## Xenopus tropicalis Keratin 13 (krt55)

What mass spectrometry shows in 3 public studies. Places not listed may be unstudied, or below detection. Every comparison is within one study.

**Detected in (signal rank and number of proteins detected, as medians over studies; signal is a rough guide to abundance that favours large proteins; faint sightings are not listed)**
  stratum corneum: no. 25 of 290 (1 study)
  back skin: no. 170 of 2100 (1 study)
  toe tip: no. 370 of 2300 (1 study)
  toe tip with claw: no. 860 of 2100 (1 study)

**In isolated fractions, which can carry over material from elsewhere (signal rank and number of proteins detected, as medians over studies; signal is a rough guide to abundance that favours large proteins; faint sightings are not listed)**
  skin, stratum corneum: no. 13 of 1200 (1 study)

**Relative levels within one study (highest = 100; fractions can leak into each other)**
  back skin 100, toe tip 22, toe tip with claw 8

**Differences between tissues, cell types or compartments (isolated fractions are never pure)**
  clawed inner toe tips vs back skin — Xenopus tropicalis — 10-fold lower (n=3)